## Secreted proteins of Aspergillus strain MM36 grown on long-chain alkanes

Aspergillus strain MM36 was selected in a screen for fungi able to act on polyethylene. It was grown in liquid minimal medium with hexadecane or with a mixture of long-chain alkanes, used as stand-ins for polyethylene. Secreted proteins were collected from the filtered and concentrated culture broth, and identified against the predicted proteome of Aspergillus transmontanensis.

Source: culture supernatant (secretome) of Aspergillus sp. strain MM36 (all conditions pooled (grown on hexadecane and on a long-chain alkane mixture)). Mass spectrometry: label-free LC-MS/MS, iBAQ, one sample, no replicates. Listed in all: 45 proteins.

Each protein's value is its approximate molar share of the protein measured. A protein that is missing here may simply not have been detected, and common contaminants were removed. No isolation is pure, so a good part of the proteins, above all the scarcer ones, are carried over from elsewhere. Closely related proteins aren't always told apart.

{"Gene": "BDV41DRAFT_173629", "Protein": "Peptide hydrolase", "Abundance (%)": 42}
{"Gene": "BDV41DRAFT_560278", "Protein": "Alkaline protease 1", "Abundance (%)": 13}
{"Gene": "BDV41DRAFT_574543", "Protein": "But2 domain-containing protein", "Abundance (%)": 8.4}
{"Gene": "BDV41DRAFT_588126", "Protein": "Peptide hydrolase", "Abundance (%)": 6.4}
{"Gene": "BDV41DRAFT_285692", "Protein": "VCBS repeat-containing protein", "Abundance (%)": 4.4}
{"Gene": "BDV41DRAFT_380593", "Protein": "Chitin-binding type-4 domain-containing protein", "Abundance (%)": 2.7}
{"Gene": "BDV41DRAFT_531575", "Protein": "Fucose-specific lectin", "Abundance (%)": 2.4}
{"Gene": "BDV41DRAFT_545845", "Protein": "Glycoside hydrolase superfamily", "Abundance (%)": 2.3}
{"Gene": "BDV41DRAFT_571224", "Protein": "Superoxide dismutase", "Abundance (%)": 1.9}
{"Gene": "BDV41DRAFT_427525", "Protein": "Superoxide dismutase", "Abundance (%)": 1.8}
{"Gene": "BDV41DRAFT_47450", "Protein": "Glucoamylase", "Abundance (%)": 1.7}
{"Gene": "BDV41DRAFT_590396", "Protein": "Alpha-amylase", "Abundance (%)": 1.3}
{"Gene": "BDV41DRAFT_584286", "Protein": "Secreted protein", "Abundance (%)": 1.2}
{"Gene": "BDV41DRAFT_566099", "Protein": "Hydrophobic surface binding protein A-domain-containing protein", "Abundance (%)": 1.1}
{"Gene": "BDV41DRAFT_574352", "Protein": "Fucose-specific lectin", "Abundance (%)": 1.1}
{"Gene": "BDV41DRAFT_334551", "Protein": "Catalase", "Abundance (%)": 1.1}
{"Gene": "BDV41DRAFT_173344", "Protein": "Lactonase, 7-bladed beta-propeller-domain-containing protein", "Abundance (%)": 0.93}
{"Gene": "BDV41DRAFT_564156", "Protein": "Superoxide dismutase", "Abundance (%)": 0.72}
{"Gene": "BDV41DRAFT_584268", "Protein": "FAD-binding PCMH-type domain-containing protein", "Abundance (%)": 0.72}
{"Gene": "BDV41DRAFT_516475", "Protein": "Dipeptidase", "Abundance (%)": 0.58}
{"Gene": "BDV41DRAFT_111010", "Protein": "LAM_G_DOMAIN domain-containing protein", "Abundance (%)": 0.51}
{"Gene": "BDV41DRAFT_588116", "Protein": "Extracellular metalloproteinase", "Abundance (%)": 0.42}
{"Gene": "BDV41DRAFT_526555", "Protein": "EthD domain-containing protein", "Abundance (%)": 0.38}
{"Gene": "BDV41DRAFT_528803", "Protein": "alpha-1,2-Mannosidase", "Abundance (%)": 0.27}
{"Gene": "BDV41DRAFT_537300", "Protein": "Neutral ceramidase", "Abundance (%)": 0.24}
{"Gene": "BDV41DRAFT_3955", "Protein": "Dipeptidyl-peptidase IV", "Abundance (%)": 0.23}
{"Gene": "BDV41DRAFT_572353", "Protein": "Six-hairpin glycosidase-like protein", "Abundance (%)": 0.23}
{"Gene": "BDV41DRAFT_552805", "Protein": "Pyr_redox_2 domain-containing protein", "Abundance (%)": 0.21}
{"Gene": "BDV41DRAFT_565600", "Protein": "UPF0047 domain protein", "Abundance (%)": 0.18}
{"Gene": "BDV41DRAFT_591863", "Protein": "Glutaminase A", "Abundance (%)": 0.16}
{"Gene": "BDV41DRAFT_565394", "Protein": "Lactonase, 7-bladed beta-propeller-domain-containing protein", "Abundance (%)": 0.15}
{"Gene": "BDV41DRAFT_523646", "Protein": "Peptide hydrolase", "Abundance (%)": 0.14}
{"Gene": "BDV41DRAFT_349139", "Protein": "Pectate lyase superfamily protein-domain-containing protein", "Abundance (%)": 0.14}
{"Gene": "BDV41DRAFT_563467", "Protein": "Purine nucleoside permease-domain-containing protein", "Abundance (%)": 0.14}
{"Gene": "BDV41DRAFT_585189", "Protein": "Glycosyl hydrolase", "Abundance (%)": 0.13}
{"Gene": "BDV41DRAFT_31619", "Protein": "Hydrophobic surface binding protein A-domain-containing protein", "Abundance (%)": 0.08}
{"Gene": "BDV41DRAFT_549004", "Protein": "Extracellular serine-rich protein", "Abundance (%)": 0.068}
{"Gene": "BDV41DRAFT_542381", "Protein": "Phosphoesterase family-domain-containing protein", "Abundance (%)": 0.068}
{"Gene": "BDV41DRAFT_571352", "Protein": "Endo-1,3(4)-beta-glucanase", "Abundance (%)": 0.06}
{"Gene": "BDV41DRAFT_571435", "Protein": "Fumarate reductase", "Abundance (%)": 0.038}
{"Gene": "BDV41DRAFT_561908", "Protein": "Dipeptidyl-peptidase V", "Abundance (%)": 0.036}
{"Gene": "BDV41DRAFT_562723", "Protein": "Chitinase", "Abundance (%)": 0.031}
{"Gene": "BDV41DRAFT_547671", "Protein": "Actin family", "Abundance (%)": 0.03}
{"Gene": "BDV41DRAFT_590916", "Protein": "Putative beta-glucosidase M", "Abundance (%)": 0.02}
{"Gene": "BDV41DRAFT_402531", "Protein": "Chitinase", "Abundance (%)": 0.016}

Secreted proteases dominate, led by peptide hydrolases and alkaline protease 1. Several superoxide dismutases and a catalase, enzymes that process reactive oxygen species, are prominent. This profile combines cultures on hexadecane and on a long-chain alkane mixture.